Homo sapiens IGLV4-60 – Immunoglobulin lambda variable 4-60

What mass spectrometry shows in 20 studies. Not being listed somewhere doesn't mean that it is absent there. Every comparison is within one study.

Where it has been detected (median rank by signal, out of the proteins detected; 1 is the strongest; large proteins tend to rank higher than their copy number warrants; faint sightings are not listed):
- blood plasma: no. 240 of 520 (10 studies, middle half 160 to 300)
- blood serum: no. 300 of 460 (2 studies, 220 to 370)
- nasal secretions: no. 590 of 1400 (1 study)
- urine: no. 1400 of 2400 (2 studies, 1300 to 1500)
- aortic valve: no. 2400 of 3800 (1 study)
- metastatic pancreatic ductal adenocarcinoma tumor: no. 4000 of 7000 (1 study)

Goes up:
- 12 months of age vs 3 months of age [serum from infants in a mother-infant cohort]: 1.7× (n=22)
- reconditioning with whole blood vs decellularized [tissue-engineered human veins]: 4.4× (n=15)

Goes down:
- subacute spinal cord injury vs uninjured [blood plasma of adult humans]: 2.5× (n=15)

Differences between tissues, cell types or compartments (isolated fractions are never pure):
- EV-rich SEC fraction vs bulk protein SEC fraction [Homo sapiens ascites]: 7.1× lower (n=12)